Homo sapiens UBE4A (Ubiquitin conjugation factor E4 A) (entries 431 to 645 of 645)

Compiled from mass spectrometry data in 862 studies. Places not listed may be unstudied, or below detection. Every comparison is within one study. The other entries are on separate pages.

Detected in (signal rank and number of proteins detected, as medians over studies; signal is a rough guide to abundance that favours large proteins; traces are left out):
  bone marrow mesenchymal progenitor cells [#2300 of 3500 (1 study)]
  LX-2 cells [#3300 of 7300 (2 studies, 2700 to 4000)]
  liver metastasis [#3300 of 7000 (1 study)]
  monocyte-derived mature dendritic cells [#2400 of 3800 (1 study)]
  A549-ACE2 cells [#3000 of 5700 (2 studies)]
  UPMM3 cells [#2200 of 3200 (1 study)]
  pancreatic islets [#3000 of 5800 (2 studies)]
  naive pluripotent stem cells [#2600 of 4300 (1 study)]
  SiHa cells (Homo sapiens with Human papillomavirus type 16) [#2500 of 3900 (1 study)]
  leukemic stem/progenitor cells [#3500 of 7800 (1 study)]
  neural progenitor cells [#3400 of 7300 (3 studies, 2800 to 4500)]
  thyroid gland [#2500 of 4100 (2 studies, 2200 to 2900)]
  LM3 cells [#2900 of 5300 (1 study)]
  U-87 MG cells [#3400 of 7400 (3 studies, 1500 to 4100)]
  T-REx-293 cells [#3400 of 7100 (2 studies, 3200 to 3500)]
  Kasumi-1 cells [#2900 of 5200 (2 studies, 2800 to 3000)]
  bronchial epithelial cells (Homo sapiens with Severe acute respiratory syndrome coronavirus 2) [#2900 of 5400 (1 study)]
  umbilical vein endothelial cells [#3100 of 5900 (3 studies, 2800 to 3600)]
  lung tumor [#3000 of 5700 (4 studies, 2300 to 4800)]
  myocardium [#3100 of 6000 (1 study)]
  HFF-1 cells (Homo sapiens with Human betaherpesvirus 5) [#2900 of 5100 (1 study)]
  LGG275 astrocytoma cells [#2900 of 5300 (1 study)]
  dermal lymphatic endothelial cells [#2700 of 4600 (1 study)]
  esophagus [#3100 of 5900 (2 studies, 2400 to 3800)]
  OVCAR-8 cells [#3200 of 6300 (2 studies, 3100 to 3300)]
  iPSC-derived neurons [#3400 of 6900 (5 studies, 330 to 4300)]
  143B cells [#2700 of 4500 (1 study)]
  KM12L4a cells [#3000 of 5600 (1 study)]
  teratoma [#2400 of 3400 (1 study)]
  CD34+ bone marrow cells [#2600 of 4100 (1 study)]
  451Lu cells [#2500 of 4000 (1 study)]
  THP-1 cells (Homo sapiens with Semliki Forest virus) [#2800 of 4900 (1 study)]
  glioblastoma stem cells [#2400 of 3400 (1 study)]
  colon [#3000 of 5600 (2 studies, 2700 to 3400)]
  paraganglioma [#2400 of 3500 (1 study)]
  IMR-90 cells [#3500 of 7500 (1 study)]
  urothelial cells (Homo sapiens with BK polyomavirus) [#3500 of 7500 (1 study)]
  CD4+ CAR-T cells [#2900 of 5100 (1 study)]
  monocyte-derived mature dendritic cells (Homo sapiens with Human alphaherpesvirus 2) [#2600 of 3900 (1 study)]
  mobilized peripheral blood CD34+ cells [#3700 of 8300 (1 study)]
  iPS cells [#2700 of 4300 (3 studies, 2100 to 3100)]
  urothelial cells [#3600 of 7500 (1 study)]
  A549-ACE2 cells (Homo sapiens with Severe acute respiratory syndrome coronavirus 2) [#3100 of 5700 (2 studies)]
  breast [#3300 of 6600 (2 studies, 2900 to 3800)]
  microglia [#3500 of 7200 (1 study)]
  urinary bladder [#2800 of 4600 (1 study)]
  trophoblast stem cells [#3000 of 5200 (2 studies, 2700 to 3300)]
  RPE1 cells [#3000 of 5100 (2 studies, 2600 to 3300)]
  22Rv1 cells [#3200 of 6000 (5 studies, 2500 to 4700)]
  peripheral blood leukocytes [#2700 of 4100 (1 study)]
  endothelial cells [#2700 of 4300 (1 study)]
  bone marrow plasma cells [#3200 of 5900 (1 study)]
  kidney organoids [#2700 of 4200 (1 study)]
  AGS cells [#3000 of 5300 (3 studies, 2800 to 3400)]
  skin tumor [#3400 of 6500 (1 study)]
  monocyte-derived mature dendritic cells (Homo sapiens with Human alphaherpesvirus 1) [#2600 of 3900 (1 study)]
  pheochromocytoma cells [#2500 of 3600 (1 study)]
  iPSC-derived midbrain dopaminergic neurons [#3500 of 6800 (2 studies, 2700 to 4200)]
  bronchial epithelial cells [#3100 of 5500 (1 study)]
  pelvis bone marrow [#3100 of 5500 (1 study)]
  KGN cells [#2700 of 4100 (1 study)]
  MelJuSo cells [#3500 of 6700 (1 study)]
  temporal artery [#2800 of 4200 (1 study)]
  mature monocyte-derived dendritic cells (Homo sapiens with human herpesvirus 2) [#2700 of 3800 (1 study)]
  breast tumor [#3000 of 4900 (3 studies, 2800 to 3300)]
  bronchial epithelial cells (Homo sapiens with Severe acute respiratory syndrome-related coronavirus) [#3200 of 5400 (1 study)]
  left atrium [#3100 of 5300 (1 study)]
  dental pulp stem cells [#2800 of 4400 (1 study)]
  coronary artery smooth muscle cells [#2700 of 3800 (1 study)]
  induced neurons [#3800 of 7600 (3 studies, 2700 to 4200)]
  LS174T cells [#3400 of 6000 (1 study)]
  low-grade serous ovarian carcinoma cell lines [#3200 of 5500 (1 study)]
  intermediate monocytes [#2800 of 4100 (1 study)]
  CD8+ CAR-T cells [#3500 of 6400 (1 study)]
  OV81.2 cells [#3700 of 7200 (1 study)]
  choroid plexus organoids [#3500 of 6300 (1 study)]
  keratinocytes [#2900 of 4300 (1 study)]
  neutrophils [#3200 of 5000 (1 study)]
  H460 cells [#3600 of 6500 (1 study)]
  right atrium [#3200 of 5200 (2 studies, 3000 to 3400)]
  U251 cells [#3600 of 6600 (2 studies, 2200 to 5100)]
  acute myeloid leukemia cells [#2900 of 4300 (1 study)]
  AC16 cells [#3600 of 6500 (2 studies, 3100 to 4200)]
  Burkitt lymphoma tumor [#3100 of 4900 (1 study)]
  HEL cells [#3300 of 5500 (1 study)]
  RH36 cells [#3000 of 4300 (1 study)]
  AML cells [#3500 of 5800 (4 studies, 3200 to 3900)]
  brain organoids (Homo sapiens with Oropouche virus) [#3300 of 5200 (1 study)]
  QBI-293 cells [#3800 of 7000 (1 study)]
  ovarian carcinoma [#3100 of 4400 (1 study)]
  kidney tubules [#3300 of 5000 (1 study)]
  carotid atherosclerotic plaque [#3100 of 4400 (1 study)]
  BE(2)-C cells [#4000 of 7400 (1 study)]
  JeKo-1 cells [#3500 of 5500 (1 study)]
  hippocampal graft (Homo sapiens with Mus musculus) [#4200 of 7600 (1 study)]
  iPSC-derived dopaminergic neurons [#4500 of 8800 (1 study)]
  SK-MEL-2 cells [#3900 of 6600 (1 study)]
  SKOV3-IP1 cells [#3900 of 6300 (1 study)]
  cardiac organoids [#4000 of 6600 (1 study)]
  metastatic pancreatic ductal adenocarcinoma tumor [#4200 of 7000 (1 study)]
  exocrine pancreas parenchyma [#3900 of 5900 (1 study)]
  MD55A3 cells [#4400 of 7700 (1 study)]
  pelvis [#3800 of 5400 (1 study)]
  LPS141 cells [#4200 of 6600 (1 study)]
  memory T cells [#3900 of 5500 (1 study)]
  RCC4 cells [#4300 of 6300 (1 study)]
  MEL202 R625G-DEG cells [#5000 of 7900 (1 study)]

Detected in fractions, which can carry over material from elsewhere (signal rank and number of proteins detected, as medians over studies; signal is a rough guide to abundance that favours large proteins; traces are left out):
  SHEP21N cells, membranes [#310 of 3200 (1 study)]
  HEK293T cells, REEP5-positive ER membrane vesicles [#460 of 3700 (1 study)]
  HEK293T cells, SEC61b-positive ER membrane vesicles [#410 of 1700 (1 study)]
  retinal pigment epithelium, mitochondria-enriched fraction [#740 of 4100 (1 study)]
  Caco-2 cells, membranes [#720 of 2600 (1 study)]
  P493-6 cells, membranes [#790 of 2700 (1 study)]
  plasma cells, cell surface [#910 of 3500 (1 study)]
  Huh7 cells, cytoplasm [#1200 of 5700 (1 study)]
  fibroblasts, cytosol [#1300 of 6100 (1 study)]
  fibroblasts, cytosol (Homo sapiens with Murine respirovirus) [#1300 of 5900 (1 study)]
  spinal cord, synaptoneurosomes [#1300 of 5500 (1 study)]
  HEK293T cells, microsomes [#1400 of 6400 (1 study)]
  rhabdomyosarcoma cells, membranes [#1300 of 4500 (1 study)]
  IMR-90 cells, insoluble fraction [#2100 of 7300 (1 study)]

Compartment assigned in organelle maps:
  cytosol [THP-1 cells, iNeurons]
  nuclear outer membrane-endoplasmic reticulum membrane network (UniProt gives cytoplasm) [HEK293 cells]
  endoplasmic reticulum (UniProt gives cytoplasm) [HEK293 cells]
  endoplasmic reticulum/sarcoplasmic reticulum (UniProt gives cytoplasm) [iPSC-CMs]

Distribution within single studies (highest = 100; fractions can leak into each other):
  T47D cells 100, MCF7 cells 88, BT-20 cells 81, HCC38 cells 75, down to CAL-51 cells 52
  KG-1a cells 100, ME-1 cells 84, KG-1 cells 68, SET-2 cells 62, down to Kasumi-1 cells 31
  Caco-2 cells membranes 100, PNT2 cells membranes 25
  Jurkat cells 100, HEK293T cells 60, SK-N-AS cells 57, CAL-33 cells 47
  adipocytes 100, white adipose tissue 67, stromal vascular fraction 40
  PLC/PRF/5 cells 100, HuH-1 cells 95, HLE cells 88, SNU-182 cells 82, down to PH5CH hepatocytes 29
  MCF7 cells 100, NCI-H1975 cells 96, K562 cells 79, BLM cells 77, down to SK-MEL-2 cells 48
  Panc 10.05 cells 100, HPAC cells 81, PANC-1 cells 72, MIA PaCa-2 cells 56, down to SW1990 cells 29
  PLC/PRF/5 cells 100, HuH-1 cells 96, HLE cells 88, SNU-182 cells 82, down to PH5CH-LTm cells 20
  CaOV3 cells 100, JHOC-5 cells 61, OVSAHO cells 60, NIH:OVCAR-3 cells 47, down to A2780 cells 26
  fractions of neural stem cells: cytosol 100, whole 95, nucleus 48
  fractions of HEK293T cells: REEP5-positive ER membrane vesicles 100, microsomes 31, whole 15
  fractions of HEK293T cells: SEC61b-positive ER membrane vesicles 100, microsomes 51, whole 23
  fractions of MDA-MB-231 cells: small extracellular vesicles 100, blebbisomes 57, motile vesicles 49, large extracellular vesicles 46

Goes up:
  human A1847 ovarian cancer cells; thalidomide-degrader-resistant vs parental: 1.5-fold (n=4)
  primary B cells isolated from human peripheral blood and cultured; EBV infection (2 days) vs uninfected: 1.4-fold (n=3)
  primary B cells isolated from human peripheral blood and cultured; EBV infection (4 days) vs uninfected: 2-fold (n=3)
  primary B cells isolated from human peripheral blood and cultured; EBV infection (7 days) vs uninfected: 2-fold (n=3)
  primary B cells isolated from human peripheral blood and cultured; EBV infection (14 days) vs uninfected: 1.9-fold (n=3)
  primary B cells isolated from human peripheral blood and cultured; EBV infection (28 days) vs uninfected: 2-fold (n=3)
  human BT-549 breast cancer cells vs human MCF-10A breast epithelial cells; BT-549 triple-negative breast cancer cells vs non-tumorigenic MCF-10A cells: 1.5-fold (n=9)
  extracellular vesicles isolated from the interstitium of human colon tissue; colon tumour vs non-tumour mucosa: 1.8-fold (n=10)
  10-week cortical organoids differentiated from human induced pluripotent stem cells vs human induced pluripotent stem cells (UCLiOO017-A-1 line); cortical organoids (IDMA medium) vs undifferentiated iPSCs: 1.8-fold (n=3)
  human neocortex-derived neuroepithelial stem cell cultures; 120 days of differentiation vs undifferentiated stem cells: 1.9-fold (n=2)
  human HEK293T cells; MG132 vs DMSO in complete medium: 2-fold (n=4)
  human HEK293T cells; MG132 vs DMSO in cysteine-free medium: 1.9-fold (n=4)
  human HEK293T cells; MARCHF6 knockout vs non-targeting control: 1.3-fold (n=3)
  differentiated human HepaRG liver cells; 10 µM tebufenpyrad vs DMSO, 24 h: 2.4-fold (n=3)
  human induced pluripotent stem cells undergoing hepatogenic differentiation; day 12 of HC3X differentiation vs day 0 undifferentiated: 2.8-fold (n=4)
  induced hepatocytes differentiated from human iPSCs in culture vs human induced pluripotent stem cells; induced hepatocytes vs iPSCs, both control: 1.7-fold (n=5)
  human hiPSC-derived Ngn2-induced neurons vs human hiPSCs; Ngn2-induced neurons (18 days) vs hiPSCs: 1.6-fold (n=2)
  H9 human embryonic stem cells differentiating into induced neurons by NGN2 induction; day 2 vs day 0 of neuronal differentiation: 1.6-fold (n=2)
  H9 human embryonic stem cells differentiating into induced neurons by NGN2 induction; day 4 vs day 0 of neuronal differentiation: 1.5-fold (n=2)
  human Ff-I01 iPSCs differentiated into hepatocyte-like cells in 2D culture; day 9 of differentiation vs day 0 iPSCs: 1.6-fold (n=3)
  human Ff-I01 iPSCs differentiated into hepatocyte-like cells in 2D culture; day 11 of differentiation vs day 0 iPSCs: 1.8-fold (n=3)
  human Ff-I01 iPSCs differentiated into hepatocyte-like cells in 2D culture; day 13 of differentiation vs day 0 iPSCs: 2.4-fold (n=3)
  human Ff-I01 iPSCs differentiated into hepatocyte-like cells in 2D culture; day 17 of differentiation vs day 0 iPSCs: 4-fold (n=2)
  human Ff-I01 iPSCs differentiated into hepatocyte-like cells in 2D culture; day 21 of differentiation vs day 0 iPSCs: 3.6-fold (n=3)
  fresh-frozen tumour tissue from patients with liver or bile duct cancers; hepatocellular carcinoma vs intrahepatic cholangiocarcinoma on normal liver: 1.8-fold (n=6)
  human LNCaP prostate cancer cells vs human RWPE-1 benign prostate epithelial cells; LNCaP prostate cancer cells vs benign RWPE-1 cells, both in MEM: 1.8-fold (n=3)
  human MCF-7 breast cancer cells FACS-sorted from 3D spheroids; co-culture with neural progenitor cells vs spheroids alone: 1.3-fold (n=4)
  human MDA-MB-231 breast cancer cells vs human MCF-10A breast epithelial cells; MDA-MB-231 triple-negative breast cancer cells vs non-tumorigenic MCF-10A cells: 1.9-fold (n=9)
  human MDA-MB-435 cells; CPYPP (10 µM, 24 h) vs untreated: 2.1-fold (n=2)
  human PC3 prostate cancer cells vs human RWPE-1 benign prostate epithelial cells; PC3 prostate cancer cells vs benign RWPE-1 cells, both in MEM: 2.6-fold (n=3)
  human ReNcell neural stem cells differentiated into neurons; day 8 vs day 0 of neuronal induction, 2D culture: 1.4-fold (n=2)
  human ReNcell neural stem cells differentiated into neurons; day 18 vs day 0 of neuronal induction, 2D culture: 1.5-fold (n=2)
  human RPE1 cells arrested in G1 with palbociclib; palbociclib alone (enlarged) vs palbociclib plus Torin1 for 6 days: 1.3-fold (n=3)
  human SH-SY5Y neuroblastoma cells; differentiated vs undifferentiated, wild type: 1.7-fold (n=3)
  human SW620 colorectal adenocarcinoma cells; Pladienolide B (1.5 nM, 48 h) vs untreated: 1.4-fold (n=3)
  human naive pluripotent stem cells differentiated in 2D culture toward trophectoderm; 2% DMSO vs N2B27 medium without DMSO: 1.6-fold

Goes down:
  brain tissue from human donors; c9+FTLD-TDP vs healthy control: 2.6-fold (n=10)
  human BT-474 breast cancer cells; trastuzumab-resistant vs parental: 5.8-fold
  cultured human cells; Toxoplasma gondii infection vs uninfected: quantified only in uninfected (n=6)
  hepatic progenitor cells (day 9 of differentiation) derived from human embryonic stem cells; HNF4A DNA-binding domain deletion vs wild type, at day 9: 1.9-fold (n=4)
  hepatic progenitor cells (day 9 of differentiation) derived from human embryonic stem cells; HNF4A SUMO consensus motif mutant (K365R, D367A) vs wild type, at day 9: 3.1-fold (n=4)
  immature hepatocytes (day 16 of differentiation) derived from human embryonic stem cells; HNF4A DNA-binding domain deletion vs wild type, at day 16: 1.7-fold (n=4)
  human iPSC-derived cells carrying doxycycline-inducible NGN2, cultured feeder-free; day 7 of neuronal induction vs undifferentiated iPSCs: 1.5-fold (n=3)
  human KOLF2.1J iPSCs differentiated into neurons in culture; day 7 of neuronal differentiation vs undifferentiated iPSCs: 1.7-fold (n=5)
  human KOLF2.1J iPSCs differentiated into neurons in culture; day 10 of neuronal differentiation vs undifferentiated iPSCs: 2.1-fold (n=5)
  human KOLF2.1J iPSCs differentiated into neurons in culture; day 14 of neuronal differentiation vs undifferentiated iPSCs: 1.7-fold (n=5)
  human KOLF2.1J iPSCs differentiated into neurons in culture; day 21 of neuronal differentiation vs undifferentiated iPSCs: 1.6-fold (n=5)
  left ventricular myocardial tissue of human adults; aortic valve stenosis vs mitral valve regurgitation: 1.7-fold (n=17)
  human MCF7 breast cancer cells; miR-200c knockout vs wild type, both treated with 5 µM doxorubicin for 6 h: 1.7-fold (n=3)
  human MHH-ES-1 Ewing sarcoma cells with doxycycline-inducible EWSR1-FLI1 shRNA; doxycycline-induced EWSR1-FLI1 knockdown vs untreated: 1.7-fold (n=3)
  laser-microdissected cells from formalin-fixed prostate tissue of a patient with signet ring cell carcinoma; signet ring carcinoma cells vs non-cancerous epithelial cells: 1.6-fold (n=3)
  human RD-ES Ewing sarcoma cells with doxycycline-inducible EWSR1-FLI1 shRNA; doxycycline-induced EWSR1-FLI1 knockdown vs untreated: 2-fold (n=3)
  human SH-SY5Y neuroblastoma cells; retinoic acid (7 days) vs vehicle: quantified only in vehicle 7 d (n=3)
  tissue-engineered human veins; reconditioning with whole blood vs decellularized: 1.4-fold (n=15)

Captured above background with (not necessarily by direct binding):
  anti-FLAG pull-downs from human 293FT cells; FLAG-SPSB1 pull-down vs empty vector pull-down: quantified only in SPSB1 bait (n=4)
  immunoprecipitates from DSP-crosslinked human HCT116 cells; anti-Protrudin immunoprecipitation vs no-antibody control: quantified only in Protrudin IP (n=3)
  Sec61b pull-downs from human HEK293 cells; wild-type Sec61b pull-down with ER stress-inducing drug vs control pull-down: quantified only in Sec61b WT + drug (n=2)
  anti-HA pull-downs from human Huh7.5 hepatoma cells; HA-tagged VCP pull-down vs empty-vector control pull-down, mock-infected: quantified only in VCP mock (n=5)
  anti-FLAG pull-downs from human MDA-MB-231 cells; Flag-UBL3 pull-down vs Flag empty vector: quantified only in Flag-UBL3 (n=3)
  anti-FLAG pull-downs from human MDA-MB-231 cells; Flag-UBL3 pull-down vs Flag-UBL3 C113/114A mutant pull-down: quantified only in Flag-UBL3 (n=3)
  APEX2 proximity-labelling streptavidin pull-downs from human U2OS Flp-In T-REx cells expressing mitochondria-anchored FRB-FIS1; APEX2-ULK1-K46I vs APEX2 alone, both tethered to mitochondria: 3.2-fold (n=3)

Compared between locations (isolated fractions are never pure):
  Homo sapiens; primary adipocytes vs stromal vascular fraction: 2.5-fold higher (n=7)
  extracellular vesicles isolated by density gradient from postmortem brain tissue of individuals with Alzheimer's disease; density fraction 4 (endo-lysosomal-enriched EVs) vs fraction 1 (plasma membrane-enriched EVs): 2.3-fold higher (n=8)
  Homo sapiens; fibroblasts vs iPSCs: 1.5-fold higher (n=3)
  human HEK293T cells expressing cleavable epitope-tagged REEP5; microsomes vs cell lysate: 2-fold higher (n=3)
  human HEK293T cells expressing cleavable epitope-tagged SEC61b; microsomes vs cell lysate: 2-fold higher (n=3)
  Homo sapiens; HepG2 cells vs PH5CH hepatocytes: 1.9-fold higher (n=3)
  Homo sapiens; HLE cells vs PH5CH hepatocytes: 2.8-fold higher (n=3)
  Homo sapiens; KURAMOCHI vs CAOV3 cells: 2.4-fold lower (n=6)
  Homo sapiens; liver sinusoidal endothelial cells vs hepatocytes: 3-fold lower (n=3)
  Homo sapiens; MCF-7 vs HEK293 cells: 3.2-fold higher (n=3)
  extracellular vesicles from human MDA-MB-231 breast cancer cells; MoVes vs small EVs: 2-fold lower (n=3)
  human neural stem cells; nucleus vs whole cell input: 2-fold lower (n=4)
  human neural stem cells; nucleus vs cytosol: 2-fold lower (n=4)
  Homo sapiens; whole adipose tissue vs stromal vascular fraction: 1.8-fold higher (n=7)

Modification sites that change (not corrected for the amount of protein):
  S940 phosphorylation (Q14139): human RPE1 epithelial cells; DYRK1B-SFB overexpression (doxycycline, 36 h) vs DYRK1B control line: 1.5-fold higher (n=2)